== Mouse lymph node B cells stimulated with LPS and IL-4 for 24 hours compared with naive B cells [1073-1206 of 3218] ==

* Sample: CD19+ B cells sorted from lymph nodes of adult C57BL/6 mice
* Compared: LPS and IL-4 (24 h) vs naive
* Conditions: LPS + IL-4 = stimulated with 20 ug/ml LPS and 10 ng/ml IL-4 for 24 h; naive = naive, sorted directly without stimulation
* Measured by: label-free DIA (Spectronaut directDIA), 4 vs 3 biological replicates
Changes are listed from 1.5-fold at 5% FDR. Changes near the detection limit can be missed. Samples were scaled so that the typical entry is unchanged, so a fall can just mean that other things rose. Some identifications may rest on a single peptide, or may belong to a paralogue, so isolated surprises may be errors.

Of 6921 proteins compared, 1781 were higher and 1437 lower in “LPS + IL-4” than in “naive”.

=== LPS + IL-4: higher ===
{"gene": "Polr3d", "accession": "Q91WD1", "name": "DNA-directed RNA polymerase III subunit RPC4", "factor": "3.1-fold", "consistent replicates": "4/4", "q": "8e-06"}
{"gene": "Eapp", "accession": "Q5BU09", "name": "E2F-associated phosphoprotein", "factor": "3.1-fold", "consistent replicates": "4/4", "q": 0.001}
{"gene": "Nop14", "accession": "Q8R3N1", "name": "Nucleolar protein 14", "factor": "3.1-fold", "consistent replicates": "4/4", "q": "7e-07"}
{"gene": "Pakap", "accession": "O54931", "name": "PALM2-AKAP2 fusion protein", "factor": "3.1-fold", "consistent replicates": "4/4", "q": 0.0001}
{"gene": "E2f4", "accession": "Q8R0K9", "name": "Transcription factor E2F4", "factor": "3.1-fold", "consistent replicates": "4/4", "q": "4e-06"}
{"gene": "Pes1", "accession": "Q9EQ61", "name": "Pescadillo homolog", "factor": "3.1-fold", "consistent replicates": "4/4", "q": "3e-07"}
{"gene": "Egr2", "accession": "P08152", "name": "E3 SUMO-protein ligase EGR2", "factor": "3.1-fold", "consistent replicates": "4/4", "q": 0.0002}
{"gene": "P10404", "accession": "P10404", "name": "MLV-related proviral Env polyprotein", "factor": "3.1-fold", "consistent replicates": "4/4", "q": "5e-06"}
{"gene": "Rbis", "accession": "Q0VG62", "name": "Ribosomal biogenesis factor", "factor": "3.1-fold", "consistent replicates": "4/4", "q": 0.0001}
{"gene": "Arfip2", "accession": "Q8K221", "name": "Arfaptin-2", "factor": "3.1-fold", "consistent replicates": "4/4", "q": "7e-05"}
{"gene": "Hsp90ab1", "accession": "P11499", "name": "Heat shock protein HSP 90-beta", "factor": "3.1-fold", "consistent replicates": "4/4", "q": "3e-07"}
{"gene": "Ezh2", "accession": "Q61188", "name": "Histone-lysine N-methyltransferase EZH2", "factor": "3.1-fold", "consistent replicates": "4/4", "q": "3e-05"}
{"gene": "Mybbp1a", "accession": "Q7TPV4", "name": "Myb-binding protein 1A", "factor": "3.1-fold", "consistent replicates": "4/4", "q": "1e-06"}
{"gene": "Sdf2l1", "accession": "Q9ESP1", "name": "Stromal cell-derived factor 2-like protein 1", "factor": "3.1-fold", "consistent replicates": "4/4", "q": "2e-06"}
{"gene": "Tmem41b", "accession": "Q8K1A5", "name": "Transmembrane protein 41B", "factor": "3.1-fold", "consistent replicates": "4/4", "q": "5e-05"}
{"gene": "Nol8", "accession": "Q3UHX0", "name": "Nucleolar protein 8", "factor": "3.1-fold", "consistent replicates": "4/4", "q": "8e-06"}
{"gene": "Psme3", "accession": "P61290", "name": "Proteasome activator complex subunit 3", "factor": "3.1-fold", "consistent replicates": "4/4", "q": "1e-06"}
{"gene": "Caprin1", "accession": "Q60865", "name": "Caprin-1", "factor": "3-fold", "consistent replicates": "4/4", "q": "2e-06"}
{"gene": "Dnajc16", "accession": "Q80TN4", "name": "DnaJ homolog subfamily C member 16", "factor": "3-fold", "consistent replicates": "4/4", "q": 0.004}
{"gene": "Lsg1", "accession": "Q3UM18", "name": "Large subunit GTPase 1 homolog", "factor": "3-fold", "consistent replicates": "4/4", "q": "5e-07"}
{"gene": "Nifk", "accession": "Q91VE6", "name": "MKI67 FHA domain-interacting nucleolar phosphoprotein", "factor": "3-fold", "consistent replicates": "4/4", "q": "6e-07"}
{"gene": "Pus7", "accession": "Q91VU7", "name": "Pseudouridylate synthase 7 homolog", "factor": "3-fold", "consistent replicates": "4/4", "q": "6e-07"}
{"gene": "Bms1", "accession": "Q6PGF5", "name": "Q6BMS1 homolog, ribosome assembly protein (Yeast)", "factor": "3-fold", "consistent replicates": "4/4", "q": "6e-07"}
{"gene": "Naa20", "accession": "P61600", "name": "N-alpha-acetyltransferase 20", "factor": "3-fold", "consistent replicates": "4/4", "q": 0.0001}
{"gene": "Iars1", "accession": "Q8BU30", "name": "Isoleucine--tRNA ligase, cytoplasmic", "factor": "3-fold", "consistent replicates": "4/4", "q": "3e-07"}
{"gene": "Prmt5", "accession": "Q8CIG8", "name": "Protein arginine N-methyltransferase 5", "factor": "3-fold", "consistent replicates": "4/4", "q": "2e-06"}
{"gene": "Srebf2", "accession": "Q3U1N2", "name": "Sterol regulatory element-binding protein 2", "factor": "3-fold", "consistent replicates": "4/4", "q": 0.001}
{"gene": "R3hcc1l", "accession": "Q8BJM3", "name": "Coiled-coil domain-containing protein R3HCC1L", "factor": "3-fold", "consistent replicates": "4/4", "q": 0.02}
{"gene": "Sipa1l1", "accession": "Q8C0T5", "name": "Signal-induced proliferation-associated 1-like protein 1", "factor": "3-fold", "consistent replicates": "4/4", "q": "9e-05"}
{"gene": "Otub2", "accession": "Q9CQX0", "name": "Ubiquitin thioesterase OTUB2", "factor": "3-fold", "consistent replicates": "3/3", "q": 0.005}
{"gene": "Eif3g", "accession": "Q9Z1D1", "name": "Eukaryotic translation initiation factor 3 subunit G", "factor": "3-fold", "consistent replicates": "4/4", "q": "5e-07"}
{"gene": "Rpl35", "accession": "Q6ZWV7", "name": "Large ribosomal subunit protein uL29", "factor": "3-fold", "consistent replicates": "4/4", "q": "3e-07"}
{"gene": "Eif3j2", "accession": "Q66JS6", "name": "Eukaryotic translation initiation factor 3 subunit J-B", "factor": "3-fold", "consistent replicates": "4/4", "q": "4e-07"}
{"gene": "Cnnm3", "accession": "Q32NY4", "name": "Metal transporter CNNM3", "factor": "3-fold", "consistent replicates": "4/4", "q": 0.001}
{"gene": "Ascc3", "accession": "E9PZJ8", "name": "Activating signal cointegrator 1 complex subunit 3", "factor": "3-fold", "consistent replicates": "4/4", "q": "7e-06"}
{"gene": "Ipo7", "accession": "Q9EPL8", "name": "Importin-7", "factor": "3-fold", "consistent replicates": "4/4", "q": "4e-07"}
{"gene": "Etf1", "accession": "Q8BWY3", "name": "Eukaryotic peptide chain release factor subunit 1", "factor": "3-fold", "consistent replicates": "4/4", "q": "6e-07"}
{"gene": "Pla2g12a", "accession": "Q9EPR2", "name": "Group XIIA secretory phospholipase A2", "factor": "3-fold", "consistent replicates": "4/4", "q": 0.002}
{"gene": "Gfm1", "accession": "Q8K0D5", "name": "Elongation factor G, mitochondrial", "factor": "3-fold", "consistent replicates": "4/4", "q": "6e-07"}
{"gene": "Casp8ap2", "accession": "Q9WUF3", "name": "CASP8-associated protein 2", "factor": "3-fold", "consistent replicates": "4/4", "q": 0.02}
{"gene": "Ppan", "accession": "Q91YU8", "name": "Suppressor of SWI4 1 homolog", "factor": "3-fold", "consistent replicates": "4/4", "q": "1e-06"}
{"gene": "Wdr75", "accession": "Q3U821", "name": "WD repeat-containing protein 75", "factor": "3-fold", "consistent replicates": "4/4", "q": "4e-07"}
{"gene": "Tmem39b", "accession": "Q810L4", "name": "Transmembrane protein 39B", "factor": "3-fold", "consistent replicates": "4/4", "q": 0.0002}
{"gene": "Nt5dc3", "accession": "Q3UHB1", "name": "5'-nucleotidase domain-containing protein 3", "factor": "3-fold", "consistent replicates": "4/4", "q": "9e-05"}
{"gene": "G3bp2", "accession": "P97379", "name": "Ras GTPase-activating protein-binding protein 2", "factor": "3-fold", "consistent replicates": "4/4", "q": "3e-06"}
{"gene": "Msto1", "accession": "Q2YDW2", "name": "Protein misato homolog 1", "factor": "3-fold", "consistent replicates": "4/4", "q": "3e-06"}
{"gene": "Marcksl1", "accession": "P28667", "name": "MARCKS-related protein", "factor": "3-fold", "consistent replicates": "4/4", "q": "2e-05"}
{"gene": "Utp20", "accession": "Q5XG71", "name": "Small subunit processome component 20 homolog", "factor": "3-fold", "consistent replicates": "4/4", "q": "3e-07"}
{"gene": "G3bp1", "accession": "P97855", "name": "Ras GTPase-activating protein-binding protein 1", "factor": "3-fold", "consistent replicates": "4/4", "q": "7e-07"}
{"gene": "Mak16", "accession": "Q8BGS0", "name": "Protein MAK16 homolog", "factor": "3-fold", "consistent replicates": "4/4", "q": "5e-06"}
{"gene": "Nudc", "accession": "O35685", "name": "Nuclear migration protein nudC", "factor": "3-fold", "consistent replicates": "4/4", "q": "7e-07"}
{"gene": "Sdad1", "accession": "Q80UZ2", "name": "Protein SDA1 homolog", "factor": "2.9-fold", "consistent replicates": "4/4", "q": "5e-07"}
{"gene": "Rps28", "accession": "P62858", "name": "Small ribosomal subunit protein eS28", "factor": "2.9-fold", "consistent replicates": "4/4", "q": "4e-07"}
{"gene": "Ecm1", "accession": "Q61508", "name": "Extracellular matrix protein 1", "factor": "2.9-fold", "consistent replicates": "4/4", "q": 0.02}
{"gene": "Cad", "accession": "B2RQC6", "name": "Multifunctional protein CAD", "factor": "2.9-fold", "consistent replicates": "4/4", "q": "3e-07"}
{"gene": "Gpbp1l1", "accession": "Q6NZP2", "name": "Vasculin-like protein 1", "factor": "2.9-fold", "consistent replicates": "4/4", "q": 0.003}
{"gene": "Ifrd2", "accession": "Q9D8U0", "name": "Interferon-related developmental regulator 2", "factor": "2.9-fold", "consistent replicates": "4/4", "q": "6e-06"}
{"gene": "Rpl31", "accession": "P62900", "name": "Large ribosomal subunit protein eL31", "factor": "2.9-fold", "consistent replicates": "4/4", "q": "3e-07"}
{"gene": "Mgat2", "accession": "Q921V5", "name": "Alpha-1,6-mannosyl-glycoprotein 2-beta-N-acetylglucosaminyltransferase", "factor": "2.9-fold", "consistent replicates": "4/4", "q": "3e-05"}
{"gene": "Smc4", "accession": "Q8CG47", "name": "Structural maintenance of chromosomes protein 4", "factor": "2.9-fold", "consistent replicates": "4/4", "q": "4e-05"}
{"gene": "Pam16", "accession": "Q9CQV1", "name": "Mitochondrial import inner membrane translocase subunit TIM16", "factor": "2.9-fold", "consistent replicates": "4/4", "q": "2e-05"}
{"gene": "Ube2j2", "accession": "Q6P073", "name": "Ubiquitin-conjugating enzyme E2 J2", "factor": "2.9-fold", "consistent replicates": "4/4", "q": 0.0008}
{"gene": "Tcf25", "accession": "Q8R3L2", "name": "Ribosome quality control complex subunit TCF25", "factor": "2.9-fold", "consistent replicates": "4/4", "q": "2e-06"}
{"gene": "Mettl2", "accession": "Q8BMK1", "name": "tRNA N(3)-cytidine methyltransferase METTL2", "factor": "2.9-fold", "consistent replicates": "4/4", "q": 0.0001}
{"gene": "Alkbh7", "accession": "Q9D6Z0", "name": "Alpha-ketoglutarate-dependent dioxygenase alkB homolog 7, mitochondrial", "factor": "2.9-fold", "consistent replicates": "4/4", "q": 0.0006}
{"gene": "Acsl4", "accession": "Q9QUJ7", "name": "Long-chain-fatty-acid--CoA ligase 4", "factor": "2.9-fold", "consistent replicates": "4/4", "q": "8e-06"}
{"gene": "Rps19", "accession": "Q9CZX8", "name": "Small ribosomal subunit protein eS19", "factor": "2.9-fold", "consistent replicates": "4/4", "q": "7e-07"}

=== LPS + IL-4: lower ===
{"symbol": "D3Ertd751e", "accession": "Q8BGN2", "name": "UPF0462 protein C4orf33 homolog", "factor": "2.3-fold", "consistent replicates": "4/4", "q": 0.02}
{"symbol": "Anxa5", "accession": "P48036", "name": "Annexin A5", "factor": "2.3-fold", "consistent replicates": "4/4", "q": "9e-07"}
{"symbol": "Lmnb1", "accession": "P14733", "name": "Lamin-B1", "factor": "2.3-fold", "consistent replicates": "4/4", "q": "5e-06"}
{"symbol": "Dguok", "accession": "Q9QX60", "name": "Deoxyguanosine kinase, mitochondrial", "factor": "2.3-fold", "consistent replicates": "4/4", "q": 0.001}
{"symbol": "Lin54", "accession": "Q571G4", "name": "Protein lin-54 homolog", "factor": "2.3-fold", "consistent replicates": "4/4", "q": 0.003}
{"symbol": "Map3k4", "accession": "O08648", "name": "Mitogen-activated protein kinase kinase kinase 4", "factor": "2.3-fold", "consistent replicates": "4/4", "q": 0.002}
{"symbol": "Setdb2", "accession": "Q8C267", "name": "Histone-lysine N-methyltransferase SETDB2", "factor": "2.3-fold", "consistent replicates": "4/4", "q": 0.0002}
{"symbol": "Tnfaip8l2", "accession": "Q9D8Y7", "name": "Tumor necrosis factor alpha-induced protein 8-like protein 2", "factor": "2.3-fold", "consistent replicates": "4/4", "q": "5e-05"}
{"symbol": "Lasp1", "accession": "Q61792", "name": "LIM and SH3 domain protein 1", "factor": "2.3-fold", "consistent replicates": "4/4", "q": "4e-06"}
{"symbol": "Sos2", "accession": "Q02384", "name": "Son of sevenless homolog 2", "factor": "2.3-fold", "consistent replicates": "2/2", "q": 0.01}
{"symbol": "Acaa2", "accession": "Q8BWT1", "name": "3-ketoacyl-CoA thiolase, mitochondrial", "factor": "2.3-fold", "consistent replicates": "4/4", "q": "8e-07"}
{"symbol": "Slc28a2", "accession": "O88627", "name": "Sodium/nucleoside cotransporter 2", "factor": "2.3-fold", "consistent replicates": "4/4", "q": "8e-06"}
{"symbol": "Senp7", "accession": "Q8BUH8", "name": "Sentrin-specific protease 7", "factor": "2.3-fold", "consistent replicates": "4/4", "q": "8e-06"}
{"symbol": "Cbx7", "accession": "Q8VDS3", "name": "Chromobox protein homolog 7", "factor": "2.3-fold", "consistent replicates": "4/4", "q": "7e-05"}
{"symbol": "Snx18", "accession": "Q91ZR2", "name": "Sorting nexin-18", "factor": "2.3-fold", "consistent replicates": "4/4", "q": 0.02}
{"symbol": "Thbs1", "accession": "P35441", "name": "Thrombospondin-1", "factor": "2.3-fold", "consistent replicates": "3/3", "q": 0.003}
{"symbol": "Unc119", "accession": "Q9Z2R6", "name": "Protein unc-119 homolog A", "factor": "2.3-fold", "consistent replicates": "4/4", "q": 0.0002}
{"symbol": "Znf146", "accession": "Q8BQN6", "name": "Zinc finger protein OZF", "factor": "2.3-fold", "consistent replicates": "4/4", "q": 0.005}
{"symbol": "Wdr81", "accession": "Q5ND34", "name": "WD repeat-containing protein 81", "factor": "2.3-fold", "consistent replicates": "4/4", "q": "8e-06"}
{"symbol": "Ceacam1", "accession": "P31809", "name": "Cell adhesion molecule CEACAM1", "factor": "2.3-fold", "consistent replicates": "4/4", "q": "3e-05"}
{"symbol": "Slc12a6", "accession": "Q924N4", "name": "Solute carrier family 12 member 6", "factor": "2.3-fold", "consistent replicates": "4/4", "q": "3e-05"}
{"symbol": "Tatdn1", "accession": "Q6P8M1", "name": "Deoxyribonuclease TATDN1", "factor": "2.3-fold", "consistent replicates": "4/4", "q": 0.002}
{"symbol": "Chkb", "accession": "O55229", "name": "Choline/ethanolamine kinase", "factor": "2.3-fold", "consistent replicates": "4/4", "q": "2e-05"}
{"symbol": "Pecam1", "accession": "Q08481", "name": "Platelet endothelial cell adhesion molecule", "factor": "2.3-fold", "consistent replicates": "4/4", "q": "3e-05"}
{"symbol": "Nfyb", "accession": "P63139", "name": "Nuclear transcription factor Y subunit beta", "factor": "2.3-fold", "consistent replicates": "4/4", "q": 0.0001}
{"symbol": "Maf1", "accession": "Q9D0U6", "name": "Repressor of RNA polymerase III transcription MAF1 homolog", "factor": "2.3-fold", "consistent replicates": "4/4", "q": 0.0009}
{"symbol": "Kctd18", "accession": "E0CZ26", "name": "E0Potassium channel tetramerisation domain containing 18", "factor": "2.3-fold", "consistent replicates": "4/4", "q": 0.03}
{"symbol": "Rasgrp2", "accession": "Q9QUG9", "name": "RAS guanyl-releasing protein 2", "factor": "2.3-fold", "consistent replicates": "4/4", "q": "2e-05"}
{"symbol": "Scrn3", "accession": "Q3TMH2", "name": "Secernin-3", "factor": "2.3-fold", "consistent replicates": "4/4", "q": 0.0003}
{"symbol": "Sts", "accession": "P50427", "name": "Steryl-sulfatase", "factor": "2.3-fold", "consistent replicates": "4/4", "q": "6e-05"}
{"symbol": "Slc25a35", "accession": "Q5SWT3", "name": "Solute carrier family 25 member 35", "factor": "2.3-fold", "consistent replicates": "4/4", "q": 0.03}
{"symbol": "Slc27a4", "accession": "Q91VE0", "name": "Long-chain fatty acid transport protein 4", "factor": "2.3-fold", "consistent replicates": "4/4", "q": 0.0008}
{"symbol": "Pcif1", "accession": "P59114", "name": "mRNA (2'-O-methyladenosine-N(6)-)-methyltransferase", "factor": "2.3-fold", "consistent replicates": "4/4", "q": "1e-05"}
{"symbol": "Mllt10", "accession": "O54826", "name": "Protein AF-10", "factor": "2.3-fold", "consistent replicates": "4/4", "q": 0.002}
{"symbol": "Arhgap15", "accession": "Q811M1", "name": "Rho GTPase-activating protein 15", "factor": "2.3-fold", "consistent replicates": "4/4", "q": "4e-05"}
{"symbol": "Ikzf3", "accession": "O08900", "name": "Zinc finger protein Aiolos", "factor": "2.3-fold", "consistent replicates": "4/4", "q": "3e-06"}
{"symbol": "Itih2", "accession": "Q61703", "name": "Inter-alpha-trypsin inhibitor heavy chain H2", "factor": "2.3-fold", "consistent replicates": "4/4", "q": 0.001}
{"symbol": "Mysm1", "accession": "Q69Z66", "name": "Deubiquitinase MYSM1", "factor": "2.3-fold", "consistent replicates": "4/4", "q": 0.006}
{"symbol": "Mrps25", "accession": "Q9D125", "name": "Small ribosomal subunit protein mS25", "factor": "2.3-fold", "consistent replicates": "4/4", "q": 0.002}
{"symbol": "Znf319", "accession": "Q9ERR8", "name": "Zinc finger protein 319", "factor": "2.2-fold", "consistent replicates": "4/4", "q": 0.02}
{"symbol": "A2m", "accession": "Q6GQT1", "name": "Alpha-2-macroglobulin-P", "factor": "2.2-fold", "consistent replicates": "4/4", "q": 0.002}
{"symbol": "Znf512", "accession": "Q69Z99", "name": "Zinc finger protein 512", "factor": "2.2-fold", "consistent replicates": "4/4", "q": "4e-05"}
{"symbol": "Ap5z1", "accession": "Q3U829", "name": "AP-5 complex subunit zeta-1", "factor": "2.2-fold", "consistent replicates": "4/4", "q": 0.0001}
{"symbol": "Zdbf2", "accession": "Q5SS00", "name": "DBF4-type zinc finger-containing protein 2 homolog", "factor": "2.2-fold", "consistent replicates": "3/3", "q": 0.0001}
{"symbol": "Lgals3", "accession": "P16110", "name": "Galectin-3", "factor": "2.2-fold", "consistent replicates": "4/4", "q": 0.0006}
{"symbol": "Dop1b", "accession": "Q3UHQ6", "name": "Protein DOP1B", "factor": "2.2-fold", "consistent replicates": "4/4", "q": "4e-05"}
{"symbol": "Plcl2", "accession": "Q8K394", "name": "Inactive phospholipase C-like protein 2", "factor": "2.2-fold", "consistent replicates": "4/4", "q": "2e-05"}
{"symbol": "Rhbdf2", "accession": "Q80WQ6", "name": "Inactive rhomboid protein 2", "factor": "2.2-fold", "consistent replicates": "4/4", "q": 0.0003}
{"symbol": "Cbx3", "accession": "P23198", "name": "Chromobox protein homolog 3", "factor": "2.2-fold", "consistent replicates": "4/4", "q": "1e-05"}
{"symbol": "Scai", "accession": "Q8C8N2", "name": "Protein SCAI", "factor": "2.2-fold", "consistent replicates": "4/4", "q": 0.003}
{"symbol": "Hba", "accession": "P01942", "name": "Hemoglobin subunit alpha", "factor": "2.2-fold", "consistent replicates": "4/4", "q": "3e-05"}
{"symbol": "Pafah1b3", "accession": "Q61205", "name": "Platelet-activating factor acetylhydrolase IB subunit alpha1", "factor": "2.2-fold", "consistent replicates": "4/4", "q": "9e-05"}
{"symbol": "Uckl1", "accession": "Q91YL3", "name": "Uridine-cytidine kinase-like 1", "factor": "2.2-fold", "consistent replicates": "4/4", "q": "5e-06"}
{"symbol": "Slc66a3", "accession": "Q8C6U2", "name": "Solute carrier family 66 member 3", "factor": "2.2-fold", "consistent replicates": "4/4", "q": 0.0004}
{"symbol": "Nadsyn1", "accession": "Q711T7", "name": "Glutamine-dependent NAD(+) synthetase", "factor": "2.2-fold", "consistent replicates": "4/4", "q": 0.005}
{"symbol": "Prkacb", "accession": "P68181", "name": "cAMP-dependent protein kinase catalytic subunit beta", "factor": "2.2-fold", "consistent replicates": "4/4", "q": "3e-06"}
{"symbol": "Add1", "accession": "Q9QYC0", "name": "Alpha-adducin", "factor": "2.2-fold", "consistent replicates": "4/4", "q": "7e-06"}
{"symbol": "Hexb", "accession": "P20060", "name": "Beta-hexosaminidase subunit beta", "factor": "2.2-fold", "consistent replicates": "4/4", "q": "1e-05"}
{"symbol": "Kmo", "accession": "Q91WN4", "name": "Kynurenine 3-monooxygenase", "factor": "2.2-fold", "consistent replicates": "4/4", "q": "7e-05"}
{"symbol": "Arhgap4", "accession": "Q80Z68", "name": "Q80Rho GTPase activating protein 4", "factor": "2.2-fold", "consistent replicates": "4/4", "q": "2e-05"}
{"symbol": "Selenoh", "accession": "Q3UQA7", "name": "Selenoprotein H", "factor": "2.2-fold", "consistent replicates": "4/4", "q": "7e-05"}
{"symbol": "Akap11", "accession": "E9Q777", "name": "E9A kinase (PRKA) anchor protein 11", "factor": "2.2-fold", "consistent replicates": "4/4", "q": 0.0002}
{"symbol": "Trp53i11", "accession": "Q4QQM4", "name": "Tumor protein p53-inducible protein 11", "factor": "2.2-fold", "consistent replicates": "4/4", "q": "5e-05"}
{"symbol": "Iah1", "accession": "Q9DB29", "name": "Isoamyl acetate-hydrolyzing esterase 1 homolog", "factor": "2.2-fold", "consistent replicates": "4/4", "q": "2e-06"}
{"symbol": "Ptp4a3", "accession": "Q9D658", "name": "Protein tyrosine phosphatase type IVA 3", "factor": "2.2-fold", "consistent replicates": "4/4", "q": 0.001}
{"symbol": "Hdhd5", "accession": "Q91WM2", "name": "Haloacid dehalogenase-like hydrolase domain-containing 5", "factor": "2.2-fold", "consistent replicates": "4/4", "q": "4e-05"}
{"symbol": "H1-3", "accession": "P43277", "name": "Histone H1.3", "factor": "2.2-fold", "consistent replicates": "4/4", "q": "2e-05"}